# Homo sapiens FERM domain-containing protein 3 (FRMD3)

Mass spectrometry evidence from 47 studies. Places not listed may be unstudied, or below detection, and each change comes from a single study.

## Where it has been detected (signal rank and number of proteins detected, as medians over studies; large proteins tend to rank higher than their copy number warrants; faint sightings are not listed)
* skeletal muscle [no. 1700 of 4200 (3 studies, 1400 to 3000)]
* testis [no. 1400 of 2000 (1 study)]
* soleus muscle [no. 2100 of 3600 (1 study)]
* white matter [no. 3100 of 6900 (1 study)]
* HPAF-II cells [no. 2900 of 4900 (1 study)]
* NCI-H660 cells [no. 4100 of 9500 (1 study)]
* left ventricle [no. 3600 of 6700 (2 studies, 3100 to 4000)]
* glioblastoma cells [no. 3800 of 7200 (1 study)]
* heart left ventricle [no. 3600 of 5500 (1 study)]
* myocardium [no. 3900 of 6000 (1 study)]
* A549 cells [no. 4700 of 7900 (1 study)]
* COR-L24 cells [no. 4800 of 8500 (1 study)]
* cerebral organoids [no. 4600 of 7800 (1 study)]
* PSN1 cells [no. 5100 of 8900 (1 study)]
* A549 cells (Homo sapiens with Influenza A virus) [no. 5100 of 8600 (1 study)]
* MCF7 cells [no. 5500 of 8600 (1 study)]
* SK-N-BE(2) cells [no. 5200 of 7600 (1 study)]
* MDA-MB-468 cells [no. 6500 of 11000 (1 study)]

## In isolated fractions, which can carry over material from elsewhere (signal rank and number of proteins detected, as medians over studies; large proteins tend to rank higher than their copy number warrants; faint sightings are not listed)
* SK-N-BE(2)-C cells, plasma membrane [no. 1300 of 4900 (1 study)]
* glioblastoma cells, mitochondria-associated membranes [no. 2100 of 7500 (1 study)]

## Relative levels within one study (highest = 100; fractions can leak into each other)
* HCC1569 cells 100, HCC1937 cells 61, LCC2 cells 40, HCC1954 cells 33, down to SK-BR-3 cells 17
* HCC1143 cells 100, HCC38 cells 78, MCF7 cells 35, T47D cells 29, down to CAL-51 cells 23
* HCC2157 cells 100, HCC1937 cells 28, SUM185PE cells 24, MDA-MB-453 cells 22, down to BT-549 cells 17

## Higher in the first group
* gefitinib-resistant HCC827/GR vs parental HCC827 [human HCC827 lung adenocarcinoma cells]: quantified only in GR resistant (n=3)
* Ngn2-induced neurons (18 days) vs hiPSCs [human hiPSC-derived Ngn2-induced neurons vs human hiPSCs]: 28× (n=2)
* day 7 of neuronal induction vs undifferentiated iPSCs [human iPSC-derived cells carrying doxycycline-inducible NGN2, cultured feeder-free]: quantified only in Day 7 neurons (n=3)
* day 14 of neuronal induction vs undifferentiated iPSCs [human iPSC-derived cells carrying doxycycline-inducible NGN2, cultured feeder-free]: quantified only in Day 14 neurons (n=3)
* day 7 of neuronal differentiation vs undifferentiated iPSCs [human KOLF2.1J iPSCs differentiated into neurons in culture]: quantified only in day 7 (n=5)
* day 10 of neuronal differentiation vs undifferentiated iPSCs [human KOLF2.1J iPSCs differentiated into neurons in culture]: quantified only in day 10 (n=5)
* day 14 of neuronal differentiation vs undifferentiated iPSCs [human KOLF2.1J iPSCs differentiated into neurons in culture]: quantified only in day 14 (n=5)
* day 21 of neuronal differentiation vs undifferentiated iPSCs [human KOLF2.1J iPSCs differentiated into neurons in culture]: quantified only in day 21 (n=5)
* day 28 of neuronal differentiation vs undifferentiated iPSCs [human KOLF2.1J iPSCs differentiated into neurons in culture]: quantified only in day 28 (n=5)
* erdafitinib-resistant vs parental [human JMSU1 bladder cancer cells]: quantified only in resistant (n=3)
* RMC-7977 (168 h) vs DMSO [human PANC-1 pancreatic cancer cells]: 3.1× (n=3)
* olaparib plus abiraterone vs olaparib alone (24 h) [patient-derived organoids from metastatic prostate cancer (line B110L)]: 1.7× (n=2)

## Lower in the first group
* BRAF-inhibitor-resistant A375R vs parental A375, both DMSO-treated [BRAF-inhibitor-resistant human A375R melanoma cells selected with PLX4032 vs human A375 melanoma cells]: quantified only in A375 DMSO (n=4)
* bleomycin (60 ug/mL, 72 h) vs DMSO control [human A549 lung adenocarcinoma cells]: 1.6× (n=5)
* adrenocortical tumour vs normal adrenal tissue [adrenal gland tissue from children]: 3.2× (n=32)
* development group (neonates and infants) vs children and adults [brain microvessels isolated from post-mortem human cortex]: 3.2× (n=10)
* CD44 siRNA knockdown vs control [human Hs578T breast cancer cells]: 1.3× (n=3)
* 10 mM FAC with copper vs untreated [human Huh7 hepatoma cells]: 1.6× (n=4)
* 25% cell-free amniotic fluid vs none, both with TGFb [human LX2 hepatic stellate cells]: 1.7× (n=3)
* VZV infection (48 h) vs uninfected [human SK-N-BE2 neuroblastoma cells]: 1.6× (n=12)

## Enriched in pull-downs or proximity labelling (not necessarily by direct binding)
* wild-type envelope pull-down vs control pull-down [anti-FLAG pull-downs from human HaCaT keratinocytes expressing FLAG-tagged dengue virus envelope protein]: quantified only in HaCaT WT E (n=3)
* FRMD3-V5 anti-V5 pull-down vs empty vector anti-V5 pull-down [anti-V5 immunoprecipitates from human HK-2 cells overexpressing FRMD3-V5 vs anti-V5 immunoprecipitates from human HK-2 cells transduced with empty vector]: 97000× (n=3)

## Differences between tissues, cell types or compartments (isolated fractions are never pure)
* late vs early endosomes, infected without amphotericin B [Homo sapiens A549 cells]: 4.7× lower (n=3)

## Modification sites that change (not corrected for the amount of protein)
* S27 phosphorylation (A2A2Y4): vvDD-IL2 vaccinia virus infection vs mock [human PANC-1 pancreatic carcinoma cells]: 1.8× lower (n=4)
* S365 phosphorylation (A2A2Y4): cisplatin for 24 h vs untreated, V5-CT45 cells [human OVCAR5 ovarian cancer cells]: 3.7× higher (n=4)
* S365 phosphorylation (A2A2Y4): vvDD-IL2 vaccinia virus infection vs mock [human PANC-1 pancreatic carcinoma cells]: 1.4× higher (n=4)
* S368 phosphorylation (A2A2Y4): cisplatin for 24 h vs untreated, V5-CT45 cells [human OVCAR5 ovarian cancer cells]: 5.3× higher (n=4)
* S414 phosphorylation (A2A2Y4): hypoxia and glucose deprivation vs normoxia and glucose-replete [human 5637 bladder cancer cells]: 2.5× lower (n=3)
* S416 phosphorylation (A2A2Y4): MRTX1257 (24 h) vs DMSO [human SW837 colorectal cancer cells]: 1.4× lower (n=4)
* T480 and/or S482 phosphorylation (A2A2Y4): cisplatin for 24 h vs untreated, V5-CT45 cells [human OVCAR5 ovarian cancer cells]: quantified only in CT45 cisplatin 24h (n=4)